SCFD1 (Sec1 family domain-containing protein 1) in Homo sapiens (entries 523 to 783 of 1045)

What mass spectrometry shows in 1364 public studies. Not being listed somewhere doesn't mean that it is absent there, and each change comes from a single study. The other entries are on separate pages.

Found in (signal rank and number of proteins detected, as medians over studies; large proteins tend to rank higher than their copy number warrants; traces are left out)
glioblastoma tumor | no. 1200 of 3100 (1 study)
pancreatic stroma | no. 1600 of 5300 (1 study)
pluripotent stem cell-derived neurons | no. 1400 of 4100 (1 study)
CD4+ CAR-T cells | no. 1600 of 5100 (1 study)
SCC61 cells | no. 1300 of 3300 (1 study)
medulloblastoma | no. 2000 of 7700 (2 studies, 1400 to 2500)
THP-1 cells | no. 1600 of 5100 (15 studies, middle half 1500 to 2000)
endothelial colony forming cells | no. 2000 of 8300 (1 study)
mature scar | no. 840 of 1400 (1 study)
placental villi (Homo sapiens with Zika virus) | no. 1300 of 3200 (1 study)
T-ALL cells | no. 1600 of 4800 (2 studies, 1300 to 1800)
C3A cells | no. 1300 of 3400 (1 study)
tonsil | no. 1400 of 3600 (2 studies, 1200 to 1500)
aortic endothelial cells | no. 1800 of 6100 (2 studies, 1300 to 2300)
THP-1 macrophages | no. 1600 of 4800 (8 studies, middle half 1200 to 1800)
HUVEC-CS cells | no. 1700 of 5900 (1 study)
small airway | no. 1200 of 2600 (1 study)
SGBS preadipocytes | no. 1200 of 2600 (1 study)
OE33 cells | no. 1500 of 4600 (2 studies, 1400 to 1600)
BE(2)-C cells | no. 1700 of 5400 (2 studies, 550 to 2800)
MDA-MB-435 cells | no. 1000 of 2000 (1 study)
OKF6/TERT1 cells | no. 1500 of 4100 (1 study)
NCI-H660 cells | no. 2200 of 9500 (1 study)
EOL-1 cells | no. 1800 of 5900 (1 study)
MOLM-13 cells | no. 1600 of 4800 (4 studies, 1500 to 1600)
left ventricle | no. 1600 of 5000 (5 studies, 1400 to 2700)
PC-3 and PC-3M cells | no. 1200 of 2600 (1 study)
pheochromocytoma cells | no. 1400 of 3600 (1 study)
gingiva | no. 870 of 1400 (1 study)
double-positive cells | no. 1700 of 5800 (1 study)
neural stem cell spheroids | no. 1200 of 2600 (1 study)
OPM-2 cells | no. 2100 of 8100 (1 study)
liver endothelial cells | no. 2100 of 8400 (1 study)
blood outgrowth endothelial cells | no. 2100 of 8300 (1 study)
iPSC-derived cardiomyocyte differentiation culture | no. 1500 of 4400 (1 study)
ME-1 cells | no. 1800 of 5800 (1 study)
intervertebral disc (Homo sapiens with Mycobacterium tuberculosis) | no. 860 of 1400 (1 study)
pancreatic ductal adenocarcinoma xenograft (Homo sapiens with Mus musculus) | no. 1200 of 2800 (1 study)
Jurkat cells | no. 1800 of 6200 (17 studies, middle half 1500 to 2300)
HT-29 cells | no. 2000 of 7100 (6 studies, 1400 to 2800)
786-O cells | no. 940 of 1600 (1 study)
IMR-90 cells | no. 2000 of 7500 (1 study)
SeAx cells | no. 1400 of 3500 (1 study)
cardiac endothelial cells | no. 2100 of 8400 (1 study)
cardiac organoids | no. 1700 of 5200 (2 studies)
HGEK-16 gingival keratinocytes (Homo sapiens with Aggregatibacter actinomycetemcomitans) | no. 1300 of 3300 (1 study)
22Rv1 cells | no. 1700 of 5100 (8 studies, middle half 1300 to 2100)
pancreatic ductal adenocarcinoma cells | no. 890 of 1400 (1 study)
SW480 cells | no. 1900 of 6700 (8 studies, middle half 1400 to 2400)
adrenal gland | no. 1900 of 6300 (3 studies, 1000 to 2600)
HCCLM3 cells | no. 1800 of 5800 (1 study)
MCF10A cells | no. 1600 of 4500 (10 studies, middle half 1500 to 2000)
iPSC-derived dopaminergic neurons | no. 2200 of 8800 (1 study)
brain | no. 1700 of 5100 (3 studies, 1600 to 2500)
OECM-1 cells | no. 1900 of 6700 (1 study)
neurons | no. 1800 of 5800 (1 study)
liver | no. 1600 of 4700 (18 studies, middle half 1300 to 2100)
HPDE cells | no. 1200 of 2500 (1 study)
ML-2 cells | no. 1800 of 5800 (1 study)
colorectal tumor | no. 1500 of 4000 (5 studies, 1000 to 3000)
brain microvascular endothelial cells | no. 1700 of 4900 (5 studies, 1500 to 2000)
ABC-1 cells | no. 1400 of 3300 (1 study)
H1792 cells | no. 1300 of 2900 (1 study)
endometrial stromal cells | no. 860 of 1300 (1 study)
U937 cells | no. 1800 of 5400 (6 studies, 1600 to 2200)
NCH82 cells | no. 1200 of 2600 (1 study)
liver spheroids | no. 1900 of 5900 (1 study)
SK-N-BE(2) cells (Homo sapiens with Human alphaherpesvirus 3) | no. 1800 of 5600 (1 study)
lung endothelial cells | no. 2200 of 8500 (1 study)
colon organoids | no. 1400 of 3300 (3 studies, 830 to 2600)
bone marrow leukemic blasts | no. 1100 of 2200 (1 study)
placental villi | no. 1400 of 3200 (1 study)
SK-MEL-2 cells | no. 2000 of 6600 (1 study)
AC16 cells (Homo sapiens with Severe acute respiratory syndrome coronavirus 2) | no. 1600 of 4400 (1 study)
colon goblet cells | no. 2000 of 6800 (1 study)
naive T cells | no. 1800 of 5400 (1 study)
A431/CCKBR cells | no. 1400 of 3500 (1 study)
T cells | no. 1500 of 4000 (5 studies, 1400 to 1600)
HMy2.C1R cells | no. 2100 of 7700 (1 study)
mitral valve | no. 1300 of 3000 (1 study)
perirhinal cortex | no. 1700 of 4900 (1 study)
NCI-H292 cells | no. 1100 of 2000 (1 study)
SK-MEL-239 cells | no. 1700 of 4700 (1 study)
sonicate fluid | no. 1300 of 2700 (1 study)
monocytes | no. 1300 of 3000 (3 studies, 690 to 1400)
iPSC-derived midbrain dopaminergic neurons | no. 2000 of 6800 (2 studies, 1400 to 2600)
RPTEC/TERT1 cells | no. 1400 of 3300 (2 studies, 1400 to 1500)
MM.1S cells | no. 1800 of 5600 (8 studies, middle half 1700 to 2000)
memory T cells | no. 1800 of 5500 (1 study)
subcutaneous adipose tissue | no. 1500 of 3900 (3 studies, 1100 to 2000)
telencephalic organoids | no. 1900 of 5900 (1 study)
A375 cells | no. 1900 of 6000 (13 studies, middle half 1500 to 2300)
carotid atherosclerotic plaque | no. 1600 of 4400 (1 study)
iPSC-derived midbrain progenitor cells | no. 2000 of 6700 (1 study)
MEG-01 cells | no. 2100 of 7300 (2 studies, 2100 to 2200)
AML cells | no. 1900 of 5800 (4 studies, 550 to 2900)
LNCaP-abl cells | no. 1100 of 1900 (1 study)
ovarian carcinoma | no. 1600 of 4400 (1 study)
epithelium overlying fibroblastic foci | no. 1200 of 2500 (1 study)
monocytes (Homo sapiens with Zika virus) | no. 1300 of 2800 (1 study)
mobilized peripheral blood CD34+ cells | no. 2300 of 8300 (1 study)
PL45 cells | no. 1300 of 2500 (1 study)
frontal cortex | no. 1500 of 3700 (3 studies, 1200 to 2400)
MFM223 and MDA-MB-231 cells | no. 2100 of 6900 (1 study)
kidney endothelial cells | no. 2300 of 8500 (1 study)
MDA-MB-415 cells | no. 1600 of 4000 (1 study)
OCI-AML3 cells | no. 1700 of 4300 (3 studies, 1100 to 2100)
HSB-2 cells | no. 1500 of 3300 (1 study)
MOLT-16 cells | no. 1500 of 3400 (1 study)
Caki-1 cells | no. 1300 of 2800 (2 studies, 1200 to 1500)
K029A cells | no. 2100 of 6600 (1 study)
blood neutrophils | no. 1600 of 4000 (7 studies, 1300 to 2200)
SIG-M5 cells | no. 2000 of 5800 (1 study)
neuroblastoma cells | no. 1600 of 3800 (1 study)
breast | no. 1300 of 2600 (5 studies, 450 to 2300)
RKO cells | no. 1900 of 5600 (8 studies, middle half 1600 to 2100)
jejunal enteroids | no. 2100 of 6700 (1 study)
sputum | no. 1200 of 2200 (2 studies, 1000 to 1400)
HGEK-16 gingival keratinocytes (Homo sapiens with Aggregatibacter aphrophilus) | no. 1500 of 3300 (1 study)
KURAMOCHI cells | no. 1900 of 5100 (1 study)
prostate | no. 1300 of 2500 (3 studies, 1100 to 1400)
MEL202 R625G-DEG cells | no. 2300 of 7900 (1 study)
Huh7 xenograft tumor (Homo sapiens with Mus musculus) | no. 1700 of 4400 (1 study)
HGEK-16 gingival keratinocytes | no. 1500 of 3100 (1 study)
brain endothelial cells | no. 2400 of 8500 (1 study)
Merkel cell carcinoma xenograft tumor (Homo sapiens with Mus musculus) | no. 2700 of 11000 (1 study)
RS4;11 cells | no. 2000 of 5800 (1 study)
SUP-T1 cells | no. 1400 of 2700 (2 studies, 1300 to 1400)
teratoma | no. 1500 of 3400 (1 study)
neutrophils | no. 1500 of 3100 (4 studies, 1300 to 1900)
cortical plate | no. 1300 of 2600 (1 study)
hippocampal graft (Homo sapiens with Mus musculus) | no. 2300 of 7600 (1 study)
spleen | no. 1500 of 3200 (1 study)
infected red blood cells (Plasmodium falciparum with Homo sapiens) | no. 1200 of 1900 (1 study)
OCI-AML2 cells | no. 1900 of 5200 (2 studies)
distal colon | no. 1100 of 1600 (1 study)
entorhinal cortex | no. 1900 of 4800 (1 study)
epidermis of skin equivalent | no. 1600 of 3700 (1 study)
patient-derived glioblastoma cells | no. 1700 of 4100 (1 study)
hepatocyte spheroids | no. 1500 of 3200 (3 studies, 1200 to 1500)
OCI-AML5 cells | no. 2100 of 5900 (1 study)
ALL-SIL cells | no. 1500 of 3300 (1 study)
NCI-H1650 cells | no. 1600 of 3300 (1 study)
visceral adipose tissue | no. 1300 of 2400 (2 studies, 1100 to 1500)
NB4 cells | no. 1900 of 4900 (2 studies, 1800 to 1900)
dentate gyrus | no. 1900 of 4900 (1 study)
lung alveoli | no. 1100 of 1700 (1 study)
pancreatic tumor stroma | no. 1200 of 1900 (1 study)
HepaRG cells | no. 1300 of 2200 (3 studies, 960 to 1300)
AMO-1 cells | no. 1700 of 3900 (2 studies, 1400 to 2100)
MV4-11 cells | no. 2200 of 6300 (6 studies, 1700 to 2900)
monocyte-derived dendritic cells | no. 1300 of 2100 (1 study)
infrarenal aorta | no. 1300 of 2300 (1 study)
Hs 766T cells | no. 1400 of 2700 (1 study)
QH cells | no. 1600 of 3500 (1 study)
CA1 region of hippocampus | no. 2000 of 5300 (1 study)
Caki-2 cells | no. 1600 of 3300 (1 study)
HCA2 fibroblasts | no. 1200 of 2000 (1 study)
92-1 cells | no. 1500 of 2900 (1 study)
THP-1 cells (Homo sapiens with Semliki Forest virus) | no. 1900 of 4900 (1 study)
medulloblastoma tumor | no. 2500 of 8300 (1 study)
THP-1 cells (Homo sapiens with Mycobacterium marinum) | no. 1500 of 3100 (1 study)
KMS-34 cells | no. 1900 of 4700 (1 study)
WM-266-4 cells | no. 1400 of 2500 (1 study)
JHOC-5 cells | no. 2300 of 6900 (2 studies, 1700 to 2900)
epidermis | no. 1300 of 2300 (3 studies, 1000 to 1500)
melanoma tumor | no. 1500 of 2700 (1 study)
anus | no. 1400 of 2600 (1 study)
JeKo-1 cells | no. 2100 of 5500 (1 study)
differentiated neurons | no. 1600 of 3200 (1 study)
olfactory bulb | no. 1500 of 2700 (1 study)
RCC4 cells | no. 2200 of 6300 (1 study)
lymph node | no. 1300 of 2000 (1 study)
occipital cortex | no. 1700 of 3800 (1 study)
H460 cells | no. 1900 of 4800 (2 studies, 1600 to 2300)
cortical neurons | no. 1300 of 2200 (1 study)
U251 cells | no. 2100 of 5400 (3 studies, 1800 to 2400)
umbilical vein endothelial cells | no. 2100 of 5600 (4 studies, 1800 to 2600)
UMRC-2 cells | no. 1400 of 2400 (1 study)
left atrial appendage | no. 1300 of 2200 (1 study)
colon submucosa/wall | no. 1600 of 3000 (1 study)
diffuse intrinsic pontine glioma cells | no. 1500 of 2600 (1 study)
SUIT-2 cells | no. 1400 of 2300 (2 studies, 1300 to 1400)
OMM2.3 cells | no. 1600 of 3300 (1 study)
PL-21 cells | no. 2200 of 5700 (1 study)
amygdala | no. 1200 of 1700 (1 study)
white matter | no. 2100 of 5200 (2 studies, 1700 to 2400)
HPB-ALL cells | no. 1600 of 3200 (1 study)
mural thrombus | no. 1200 of 1700 (1 study)
amnion | no. 1300 of 2100 (1 study)
DLD-1 cells | no. 1900 of 4200 (8 studies, middle half 1600 to 2100)
fibroblastic foci | no. 1500 of 2700 (1 study)
BeWo b30 cells | no. 1800 of 4000 (1 study)
HGEK-16 gingival keratinocytes (Homo sapiens with Aggregatibacter aphrophilus with Aggregatibacter actinomycetemcomitans) | no. 1700 of 3300 (1 study)
kidney organoids | no. 1800 of 3800 (2 studies, 1300 to 2200)
HMEC-1 cells | no. 1700 of 3300 (1 study)
macrophages | no. 1700 of 3600 (2 studies, 1300 to 2100)
Mast97 cells | no. 2700 of 8700 (1 study)
medulla oblongata | no. 1600 of 2900 (1 study)
temporal lobe | no. 1800 of 3800 (1 study)
seminal vesicle | no. 1200 of 1800 (1 study)
thyroid | no. 1300 of 2100 (2 studies, 1100 to 1500)
ACH-3P cells | no. 1500 of 2600 (1 study)
interventricular septum | no. 2200 of 5400 (1 study)
neuroepithelial stem cells | no. 1700 of 3200 (1 study)
oral squamous cell carcinoma | no. 2000 of 4600 (1 study)
ACHN cells | no. 1700 of 3400 (1 study)
ReN-derived astrocytes | no. 1400 of 2300 (1 study)
urinary bladder | no. 2000 of 4600 (1 study)
esophageal epithelium | no. 1500 of 2500 (1 study)
skull bone marrow | no. 2000 of 4300 (1 study)
SKM-1 cells | no. 2300 of 6000 (1 study)
143B cells | no. 2000 of 4500 (1 study)
triple-negative breast cancer cells | no. 1400 of 2300 (1 study)
MKN cells | no. 1400 of 2200 (1 study)
NLF cells | no. 1800 of 3600 (1 study)
thymus | no. 1700 of 3100 (1 study)
SEM cells | no. 2700 of 8100 (1 study)
SK-N-BE(2)-C cells | no. 2100 of 4700 (1 study)
uterine fluid | no. 1500 of 2400 (1 study)
NUGC cells | no. 1400 of 2200 (1 study)
ovary | no. 1800 of 3600 (2 studies, 1500 to 2100)
3D bone model | no. 1800 of 3300 (1 study)
MAST109 cells | no. 2900 of 8700 (1 study)
LUHMES cells | no. 2100 of 4700 (2 studies, 1600 to 2700)
OCI cells | no. 1700 of 2900 (1 study)
MUTZ-3 cells | no. 2000 of 4200 (1 study)
LPS141 cells | no. 2500 of 6600 (1 study)
LN-229 cells | no. 1700 of 2900 (1 study)
hippocampus | no. 2000 of 4100 (4 studies, 390 to 2500)
parietal cortex | no. 1900 of 3700 (1 study)
cerebral cortex | no. 2300 of 5500 (4 studies, 1900 to 2800)
meningioma | no. 1500 of 2100 (1 study)
H1944 cells | no. 1600 of 2700 (1 study)
temporal cortex | no. 2200 of 4800 (2 studies, 2000 to 2400)
hESC-derived organoids | no. 2700 of 7200 (1 study)
A375R cells | no. 2400 of 5600 (1 study)
A673 cells | no. 2500 of 5900 (2 studies, 2000 to 2900)
H1975 cells | no. 1800 of 3000 (1 study)
RMG-1 cells | no. 1600 of 2500 (1 study)
carotid artery | no. 1500 of 2200 (1 study)
right atrial appendage | no. 2000 of 3900 (1 study)
skeletal muscle | no. 1800 of 3100 (6 studies, 1100 to 2000)
P12-ICHIKAWA cells | no. 1900 of 3300 (1 study)
sensorimotor cortex | no. 1900 of 3200 (1 study)
stem cell-derived islets | no. 2300 of 4700 (1 study)
vertebra | no. 2500 of 5700 (1 study)
middle temporal gyrus | no. 1900 of 3200 (1 study)
PLB-985 cells | no. 2500 of 5900 (1 study)
heart | no. 2200 of 4200 (3 studies, 900 to 2500)
femoral artery | no. 2000 of 3600 (1 study)
Burkitt lymphoma tumor | no. 2300 of 4900 (1 study)
intermediate monocytes | no. 2200 of 4100 (1 study)
colorectal adenoma | no. 2400 of 5200 (2 studies, 2100 to 2800)
QBI-293 cells | no. 2900 of 7000 (1 study)
CD8+ T cell clones | no. 1800 of 2800 (1 study)
colon cancer cells | no. 2700 of 6100 (1 study)
cerebellum | no. 2100 of 3800 (3 studies, 1200 to 2200)
choroid plexus organoids | no. 2700 of 6300 (1 study)
epithelial cells | no. 1900 of 2900 (1 study)
anterior lens capsule | no. 2600 of 5500 (1 study)